Oryza sativa Histone deacetylase 2 (HDAC2)

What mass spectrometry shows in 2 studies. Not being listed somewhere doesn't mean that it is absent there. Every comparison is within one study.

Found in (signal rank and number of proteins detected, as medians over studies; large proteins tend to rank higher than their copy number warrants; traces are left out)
- leaf (Oryza sativa with Magnaporthe oryzae) — no. 1500 of 2300 (1 study)
- leaf — no. 3700 of 7800 (1 study)
- seed — no. 3900 of 6000 (1 study)